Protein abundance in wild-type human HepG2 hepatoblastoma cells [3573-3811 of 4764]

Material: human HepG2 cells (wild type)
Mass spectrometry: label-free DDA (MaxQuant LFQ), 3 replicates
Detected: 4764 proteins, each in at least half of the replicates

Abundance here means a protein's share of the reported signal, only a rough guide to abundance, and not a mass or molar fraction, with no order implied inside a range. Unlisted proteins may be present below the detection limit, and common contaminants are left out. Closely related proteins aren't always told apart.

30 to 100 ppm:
AK6 (Adenylate kinase isoenzyme 6)
CDC16 (Cell division cycle protein 16 homolog)
CXorf38 (Uncharacterized protein CXorf38)
DDX41 (Probable ATP-dependent RNA helicase DDX41)
FMNL2 (Formin-like protein 2)
GINS3 (DNA replication complex GINS protein PSF3)
GOLM1 (Golgi membrane protein 1)
GRN (Progranulin)
INTS13 (Integrator complex subunit 13)
PCSK9 (Proprotein convertase subtilisin/kexin type 9)
SRPK2 (SRSF protein kinase 2)
TNFRSF10A (Tumor necrosis factor receptor superfamily member 10A)
TRAPPC5 (Trafficking protein particle complex subunit 5)
TYSND1 (Peroxisomal leader peptide-processing protease)
YIF1B (Protein YIF1B)

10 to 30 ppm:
ACTR10 (Actin-related protein 10)
AGL (Glycogen debranching enzyme)
ALDH6A1 (Methylmalonate-semialdehyde/malonate-semialdehyde dehydrogenase [acylating], mitochondrial)
ALG3 (Dol-P-Man:Man(5)GlcNAc(2)-PP-Dol alpha-1,3-mannosyltransferase)
ANAPC1 (Anaphase-promoting complex subunit 1)
ARFGAP2 (ADP-ribosylation factor GTPase-activating protein 2)
ARID1A (AT-rich interactive domain-containing protein 1A)
ATP6V0A2 (V-type proton ATPase 116 kDa subunit a 2)
BAZ2A (Bromodomain adjacent to zinc finger domain protein 2A)
BLTP3A (Bridge-like lipid transfer protein family member 3A)
BNIP1 (Vesicle transport protein SEC20)
BORCS6 (BLOC-1-related complex subunit 6)
BRAT1 (Integrator complex assembly factor BRAT1)
BRD2 (Bromodomain-containing protein 2)
C15orf40 (UPF0235 protein C15orf40)
C4BPB (C4b-binding protein beta chain)
CBL (E3 ubiquitin-protein ligase CBL)
CC2D1A (Coiled-coil and C2 domain-containing protein 1A)
CCDC12 (Coiled-coil domain-containing protein 12)
CCDC22 (Coiled-coil domain-containing protein 22)
CD70 (CD70 antigen)
CDCA8 (Borealin)
CETN2 (Centrin-2)
CHCHD5 (Coiled-coil-helix-coiled-coil-helix domain-containing protein 5)
CHD1 (Chromodomain-helicase-DNA-binding protein 1)
CHD2 (Chromodomain-helicase-DNA-binding protein 2)
CHMP2B (Charged multivesicular body protein 2b)
CMAS (N-acylneuraminate cytidylyltransferase)
COG4 (Conserved oligomeric Golgi complex subunit 4)
COMMD2 (COMM domain-containing protein 2)
COPG2 (Coatomer subunit gamma-2)
COPS7B (COP9 signalosome complex subunit 7b)
CRTC3 (CREB-regulated transcription coactivator 3)
CTDP1 (RNA polymerase II subunit A C-terminal domain phosphatase)
CUL5 (Cullin-5)
CUX1 (Homeobox protein cut-like 1)
DAGLB (Diacylglycerol lipase-beta)
DBR1 (Lariat debranching enzyme)
DNAJB6 (DnaJ homolog subfamily B member 6)
DNMBP (Dynamin-binding protein)
DTL (Denticleless protein homolog)
ECI2 (Enoyl-CoA delta isomerase 2)
ECT2 (Protein ECT2)
EED (Polycomb protein EED)
EEF1AKMT4/EEF1AKMT4-ECE2 (EEF1A lysine methyltransferase 4)
EGLN1 (Egl nine homolog 1)
EHMT1 (Histone-lysine N-methyltransferase EHMT1)
EPB41L1 (Band 4.1-like protein 1)
ERCC3 (General transcription and DNA repair factor IIH helicase/translocase subunit XPB)
EXOC1 (Exocyst complex component 1)
EXOC5 (Exocyst complex component 5)
EZH2 (Histone-lysine N-methyltransferase EZH2)
FADS3 (Fatty acid desaturase 3)
FAH (Fumarylacetoacetase)
FARS2 (Phenylalanine--tRNA ligase, mitochondrial)
FBXO7 (F-box only protein 7)
FCF1 (rRNA-processing protein FCF1 homolog)
FECH (Ferrochelatase, mitochondrial)
FNTA (Protein farnesyltransferase/geranylgeranyltransferase type-1 subunit alpha)
FPGS (Folylpolyglutamate synthase, mitochondrial)
FYTTD1 (UAP56-interacting factor)
GALNT1 (Polypeptide N-acetylgalactosaminyltransferase 1)
GDAP1 (Ganglioside-induced differentiation-associated protein 1)
GEMIN2 (Gem-associated protein 2)
GEMIN6 (Gem-associated protein 6)
GINS2 (DNA replication complex GINS protein PSF2)
GIPC3 (PDZ domain-containing protein GIPC3)
GOLGA7 (Golgin subfamily A member 7)
GPHN (Gephyrin)
GRIPAP1 (GRIP1-associated protein 1)
GSDME (Gasdermin-E)
GSK3A (Glycogen synthase kinase-3 alpha)
GTPBP3 (5-taurinomethyluridine-[tRNA] synthase subunit GTPB3, mitochondrial)
HMG20B (SWI/SNF-related matrix-associated actin-dependent regulator of chromatin subfamily E member 1-related)
HOXC10 (Homeobox protein Hox-C10)
HRAS (GTPase HRas)
HSCB (Iron-sulfur cluster co-chaperone protein HscB)
HSD17B11 (Estradiol 17-beta-dehydrogenase 11)
HSD17B7 (3-keto-steroid reductase/17-beta-hydroxysteroid dehydrogenase 7)
IGF1R (Insulin-like growth factor 1 receptor)
INTS14 (Integrator complex subunit 14)
IVD (Isovaleryl-CoA dehydrogenase, mitochondrial)
KDM2A (Lysine-specific demethylase 2A)
KDM3B (Lysine-specific demethylase 3B)
KIAA1671 (Uncharacterized protein KIAA1671)
KIFC1 (Kinesin-like protein KIFC1)
LOXL2 (Lysyl oxidase homolog 2)
LPCAT4 (Lysophospholipid acyltransferase LPCAT4)
LSM1 (U6 snRNA-associated Sm-like protein LSm1)
LSM7 (U6 snRNA-associated Sm-like protein LSm7)
LTN1 (E3 ubiquitin-protein ligase listerin)
LYN (Tyrosine-protein kinase Lyn)
LYRM4 (LYR motif-containing protein 4)
MAD2L1 (Mitotic spindle assembly checkpoint protein MAD2A)
MAP2K6 (Dual specificity mitogen-activated protein kinase kinase 6)
MAPRE2 (Microtubule-associated protein RP/EB family member 2)
MECR (Enoyl-[acyl-carrier-protein] reductase, mitochondrial)
MED18 (Mediator of RNA polymerase II transcription subunit 18)
MED4 (Mediator of RNA polymerase II transcription subunit 4)
MEF2D (Myocyte-specific enhancer factor 2D)
METTL3 (N(6)-adenosine-methyltransferase catalytic subunit METTL3)
MGAT1 (Alpha-1,3-mannosyl-glycoprotein 2-beta-N-acetylglucosaminyltransferase)
MIA3 (Transport and Golgi organization protein 1 homolog)
MID1 (E3 ubiquitin-protein ligase Midline-1)
MINPP1 (Multiple inositol polyphosphate phosphatase 1)
MPHOSPH6 (M-phase phosphoprotein 6)
MRM1 (rRNA methyltransferase 1, mitochondrial)
MRPS33 (Small ribosomal subunit protein mS33)
MTHFS (5-formyltetrahydrofolate cyclo-ligase)
NCBP3 (Nuclear cap-binding protein subunit 3)
NCDN (Neurochondrin)
NDUFC1 (NADH dehydrogenase [ubiquinone] 1 subunit C1, mitochondrial)
NECAP1 (Adaptin ear-binding coat-associated protein 1)
NFIB (Nuclear factor 1 B-type)
NFKB2 (Nuclear factor NF-kappa-B p100 subunit)
NR2C2AP (Nuclear receptor 2C2-associated protein)
NRM (Nurim)
NUBP1 (Cytosolic Fe-S cluster assembly factor NUBP1)
NUF2 (Kinetochore protein Nuf2)
NUSAP1 (Nucleolar and spindle-associated protein 1)
OLR1 (Oxidized low-density lipoprotein receptor 1)
PANK4 (4'-phosphopantetheine phosphatase)
PAXX (Protein PAXX)
PCF11 (Pre-mRNA cleavage complex 2 protein Pcf11)
PDCL3 (Phosducin-like protein 3)
PDF (Peptide deformylase, mitochondrial)
PEX11B (Peroxisomal membrane protein 11B)
PEX5 (Peroxisomal targeting signal 1 receptor)
PEX6 (Peroxisomal ATPase PEX6)
PGAP2 (Acyltransferase PGAP2)
PHF3 (PHD finger protein 3)
PIK3R4 (Phosphoinositide 3-kinase regulatory subunit 4)
PKMYT1 (Membrane-associated tyrosine- and threonine-specific cdc2-inhibitory kinase)
PLBD2 (Putative phospholipase B-like 2)
PLXND1 (Plexin-D1)
PMS1 (PMS1 protein homolog 1)
POGLUT2 (Protein O-glucosyltransferase 2)
POLG (DNA polymerase subunit gamma-1)
POLR2D (DNA-directed RNA polymerase II subunit RPB4)
POLR2L (DNA-directed RNA polymerases I, II, and III subunit RPABC5)
PPP1R9B (Neurabin-2)
PRKCA (Protein kinase C alpha type)
PRRC2B (Protein PRRC2B)
PTCD1 (Pentatricopeptide repeat-containing protein 1, mitochondrial)
PTK2 (Focal adhesion kinase 1)
QDPR (Dihydropteridine reductase)
RAB11FIP5 (Rab11 family-interacting protein 5)
RABGAP1 (Rab GTPase-activating protein 1)
RALGAPB (Ral GTPase-activating protein subunit beta)
RANGRF (Ran guanine nucleotide release factor)
RBMS2 (RNA-binding motif, single-stranded-interacting protein 2)
RIOX2 (Ribosomal oxygenase 2)
RNF113A (E3 ubiquitin-protein ligase RNF113A)
ROCK1 (Rho-associated protein kinase 1)
RPP38 (Ribonuclease P protein subunit p38)
RWDD1 (RWD domain-containing protein 1)
SAMD1 (Sterile alpha motif domain-containing protein 1)
SAMHD1 (Deoxynucleoside triphosphate triphosphohydrolase SAMHD1)
SAP130 (Histone deacetylase complex subunit SAP130)
SBNO1 (Protein strawberry notch homolog 1)
SCYL2 (SCY1-like protein 2)
SEC24D (Protein transport protein Sec24D)
SELENOO (Protein adenylyltransferase SelO, mitochondrial)
SERPINB9 (Serpin B9)
SETDB1 (Histone-lysine N-methyltransferase SETDB1)
SFXN4 (Sideroflexin-4)
SLC11A2 (Natural resistance-associated macrophage protein 2)
SLC16A7 (Monocarboxylate transporter 2)
SLC25A15 (Mitochondrial ornithine transporter 1)
SLC26A6 (Solute carrier family 26 member 6)
SLC7A1 (High affinity cationic amino acid transporter 1)
SLC7A2 (Cationic amino acid transporter 2)
SLFN11 (Schlafen family member 11)
SNAP23 (Synaptosomal-associated protein 23)
SNX17 (Sorting nexin-17)
SPAG7 (Sperm-associated antigen 7)
SPG7 (Mitochondrial inner membrane m-AAA protease component paraplegin)
SPTBN2 (Spectrin beta chain, non-erythrocytic 2)
SRA1 (Steroid receptor RNA activator 1)
STAT5B (Signal transducer and activator of transcription 5B)
STK4 (Serine/threonine-protein kinase 4)
STX8 (Syntaxin-8)
STXBP2 (Syntaxin-binding protein 2)
TACC2 (Transforming acidic coiled-coil-containing protein 2)
TBC1D10B (TBC1 domain family member 10B)
TBK1 (Serine/threonine-protein kinase TBK1)
TCEAL4 (Transcription elongation factor A protein-like 4)
TEAD1/TEAD3 (Transcriptional enhancer factor TEF-1)
TERF2 (Telomeric repeat-binding factor 2)
TFPI (Tissue factor pathway inhibitor)
THEM4 (Acyl-coenzyme A thioesterase THEM4)
TIMELESS (Protein timeless homolog)
TIMM22 (Mitochondrial import inner membrane translocase subunit Tim22)
TM7SF3 (Transmembrane 7 superfamily member 3)
TMEM259 (Membralin)
TMEM263 (Transmembrane protein 263)
TMEM41A (Transmembrane protein 41A)
TMEM9 (Proton-transporting V-type ATPase complex assembly regulator TMEM9)
TMUB2 (Transmembrane and ubiquitin-like domain-containing protein 2)
TNS4 (Tensin-4)
TP53I3 (Quinone oxidoreductase PIG3)
TRIM65 (E3 ubiquitin-protein ligase TRIM65)
TRMT2A (tRNA (uracil-5-)-methyltransferase homolog A)
TRMT6 (tRNA (adenine(58)-N(1))-methyltransferase non-catalytic subunit TRM6)
TSEN2 (tRNA-splicing endonuclease subunit Sen2)
TSPAN6 (Tetraspanin-6)
TSPYL1 (Testis-specific Y-encoded-like protein 1)
TTC33 (Tetratricopeptide repeat protein 33)
TTK (Dual specificity protein kinase TTK)
TUBGCP2 (Gamma-tubulin complex component 2)
UBE2C (Ubiquitin-conjugating enzyme E2 C)
UBR1 (E3 ubiquitin-protein ligase UBR1)
UGGT2 (UDP-glucose:glycoprotein glucosyltransferase 2)
UNG (Uracil-DNA glycosylase)
USP24 (Ubiquitin carboxyl-terminal hydrolase 24)
USP36 (Ubiquitin carboxyl-terminal hydrolase 36)
USP8 (Ubiquitin carboxyl-terminal hydrolase 8)
VPS26B (Vacuolar protein sorting-associated protein 26B)
WASL (Actin nucleation-promoting factor WASL)
WDR11 (WD repeat-containing protein 11)
WLS (Protein wntless homolog)
ZC3HC1 (Zinc finger C3HC-type protein 1)
ZFP91 (E3 ubiquitin-protein ligase ZFP91)
ZFPL1 (Zinc finger protein-like 1)